Uncharacterized zinc protease YmfH (ymfH), Bacillus subtilis

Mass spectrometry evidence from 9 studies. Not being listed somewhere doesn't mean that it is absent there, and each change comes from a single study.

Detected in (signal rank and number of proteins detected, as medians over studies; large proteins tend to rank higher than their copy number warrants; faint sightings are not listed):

- spores and germinating cells  no. 51 of 1500 (1 study)
- spores  no. 75 of 1300 (1 study)
- pellicle biofilm  no. 620 of 2500 (1 study)
- cultured cells  no. 560 of 1700 (6 studies, 440 to 780)

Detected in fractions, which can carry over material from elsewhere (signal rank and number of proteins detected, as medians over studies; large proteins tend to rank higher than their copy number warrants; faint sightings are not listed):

- cultured cells, soluble fraction  no. 310 of 1700 (1 study)

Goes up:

- Bacillus subtilis PY79 wild-type cells | 3% ethanol (60 min) vs untreated | 3.5x (n=3)
- Bacillus subtilis PY79 cells with clean deletion of rsbRA-rsbS and all other stressosome components | 3% ethanol (60 min) vs untreated, in stressosome deletion strain | 2.8x (n=3)
- Bacillus subtilis PY79 cells with stop codons in rsbRA and rsbS and deletion of other stressosome components | 3% ethanol (60 min) vs untreated, in rsbRA/rsbS stop-codon strain | 3.4x (n=3)